Title: Ints1 (Integrator complex subunit 1), Rattus norvegicus

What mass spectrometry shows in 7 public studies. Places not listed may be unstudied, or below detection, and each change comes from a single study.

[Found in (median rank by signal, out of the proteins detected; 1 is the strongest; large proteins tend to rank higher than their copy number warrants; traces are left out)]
- R28 cells | rank 730 of 4200 (1 study)
- INS-1E cells | rank 1300 of 10000 (1 study)
- NR8383 cells | rank 2200 of 6000 (1 study)
- INS-1 cells | rank 2200 of 5000 (1 study)
- astrocytes | rank 2500 of 3700 (1 study)
- bone marrow mesenchymal stromal cells | rank 3900 of 7300 (1 study)
- neurointermediate lobe of pituitary | rank 4400 of 7000 (1 study)

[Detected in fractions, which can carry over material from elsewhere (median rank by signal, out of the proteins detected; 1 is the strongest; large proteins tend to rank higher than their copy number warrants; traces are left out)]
- INS-1E cells, nucleus | rank 460 of 9300 (1 study)
- INS-1E cells, membranes | rank 700 of 9300 (1 study)

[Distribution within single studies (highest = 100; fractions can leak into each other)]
- fractions of INS-1E cells: nucleus 100, membranes 34, whole 17, cytoplasm 2

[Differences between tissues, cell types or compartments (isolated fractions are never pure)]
- cytoplasm vs total lysate — Rattus norvegicus INS-1E cells — 12-fold lower (n=3)
- membrane fraction vs total lysate — Rattus norvegicus INS-1E cells — 1.7-fold higher (n=3)
- nucleus vs total lysate — Rattus norvegicus INS-1E cells — 5.5-fold higher (n=3)